== Ndufa12 – NADH dehydrogenase [ubiquinone] 1 alpha subcomplex subunit 12, Rattus norvegicus ==

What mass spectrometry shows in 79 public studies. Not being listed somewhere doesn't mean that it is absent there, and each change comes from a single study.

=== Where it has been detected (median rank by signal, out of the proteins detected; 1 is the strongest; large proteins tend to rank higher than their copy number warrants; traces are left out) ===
• glomerulus — no. 91 of 6200 (1 study)
• kidney tubules — no. 130 of 5900 (1 study)
• heart — no. 200 of 4200 (9 studies, middle half 190 to 300)
• left ventricle — no. 230 of 5400 (1 study)
• cerebellar white matter — no. 300 of 4900 (1 study)
• heart left ventricle — no. 260 of 3300 (5 studies, 210 to 340)
• right ventricle — no. 340 of 5300 (1 study)
• cerebellum molecular layer — no. 370 of 5100 (1 study)
• cerebral cortex — no. 350 of 3900 (1 study)
• Sertoli cells — no. 400 of 4400 (1 study)
• spermatocytes — no. 450 of 4300 (1 study)
• medial amygdala — no. 480 of 4500 (1 study)
• spermatids — no. 470 of 4200 (1 study)
• frontal cortex — no. 590 of 5800 (2 studies, 410 to 770)
• right atrium — no. 590 of 5700 (1 study)
• left atrium — no. 630 of 5600 (1 study)
• atrial cardiomyocytes — no. 610 of 4400 (1 study)
• kidney — no. 780 of 6200 (4 studies, 530 to 880)
• submandibular gland — no. 690 of 4700 (1 study)
• hippocampus — no. 710 of 4600 (8 studies, middle half 500 to 1200)
• nucleus accumbens — no. 910 of 5900 (2 studies, 530 to 1300)
• neocortex — no. 680 of 3300 (1 study)
• brain — no. 700 of 3300 (5 studies, 510 to 820)
• spinal dorsal horn — no. 520 of 1700 (1 study)
• spinal cord — no. 1100 of 6700 (2 studies, 650 to 1500)
• plantaris muscle — no. 460 of 1100 (1 study)
• cardiomyocytes — no. 850 of 3500 (2 studies, 430 to 1300)
• cultured neuronal cells — no. 1200 of 6300 (1 study)
• skeletal muscle — no. 890 of 3400 (1 study)
• primary hepatocytes — no. 730 of 2200 (1 study)
• liver — no. 1000 of 3700 (7 studies, 670 to 1500)
• primitive heart tube — no. 1400 of 7100 (1 study)
• bone marrow mesenchymal stromal cells — no. 1500 of 7300 (1 study)
• INS-1E cells — no. 1400 of 6300 (2 studies, 1300 to 1500)
• cortical neurons — no. 1200 of 4700 (1 study)
• R28 cells — no. 1200 of 4200 (1 study)
• prostate — no. 1200 of 3900 (1 study)
• biotube graft — no. 820 of 1600 (1 study)
• neurointermediate lobe of pituitary — no. 1800 of 7400 (2 studies, 1700 to 1800)
• heart primordium — no. 2100 of 7200 (1 study)
• trigeminal ganglion — no. 1700 of 4800 (1 study)
• lung — no. 2100 of 7600 (2 studies, 1200 to 3100)
• thymus — no. 1700 of 3800 (1 study)
• cardiomyocyte-neuron co-culture — no. 1400 of 2500 (1 study)
• ovary — no. 1400 of 2400 (1 study)
• NR8383 cells — no. 2300 of 6000 (1 study)
• visual cortex — no. 1300 of 1900 (1 study)
• medial prefrontal cortex — no. 2100 of 4500 (1 study)
• testis — no. 2200 of 4400 (2 studies, 1800 to 2500)
• PC12 cells — no. 2300 of 3600 (1 study)
• INS-1 cells — no. 3400 of 5000 (1 study)

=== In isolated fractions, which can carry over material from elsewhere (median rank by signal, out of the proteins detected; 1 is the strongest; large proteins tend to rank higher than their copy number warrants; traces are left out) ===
• kidney, mitochondria — no. 20 of 810 (1 study)
• right ventricle, mitochondria — no. 86 of 2500 (1 study)
• frontal cortex, synaptosomes — no. 220 of 6700 (1 study)
• INS-1E cells, nucleus — no. 500 of 9300 (1 study)
• heart, mitochondria — no. 160 of 790 (1 study)
• hippocampus, synaptosomes — no. 320 of 2100 (1 study)
• liver, microsomes — no. 660 of 5400 (1 study)
• hippocampus, synaptoneurosomes — no. 700 of 3800 (1 study)
• INS-1E cells, membranes — no. 1200 of 9300 (1 study)
• L6 myoblasts, membranes — no. 1000 of 6200 (1 study)
• striatum, membranes — no. 670 of 2400 (1 study)

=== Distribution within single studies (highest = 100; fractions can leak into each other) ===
• left ventricle 100, right ventricle 49, left atrium 23, right atrium 18
• kidney 100, skeletal muscle 73, testis 20, lung 13
• fractions of INS-1E cells: nucleus 100, membranes 21, whole 20

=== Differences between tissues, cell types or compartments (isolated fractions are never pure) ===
• Rattus norvegicus | brain vs liver | 1.6x higher (n=3)
• Rattus norvegicus INS-1E cells | nucleus vs total lysate | 4.8x higher (n=3)
• Rattus norvegicus | kidney vs liver | 1.7x higher (n=3)
• heart tissue of rats | left atrium vs left ventricle | 4.3x lower (n=3)
• Rattus norvegicus | lung vs kidney | 8.4x lower (n=4)
• heart tissue of rats | right atrium vs right ventricle | 2.7x lower (n=3)
• Rattus norvegicus | testis vs kidney | 4.8x lower (n=4)
• Rattus norvegicus | testis vs liver | 1.6x lower (n=3)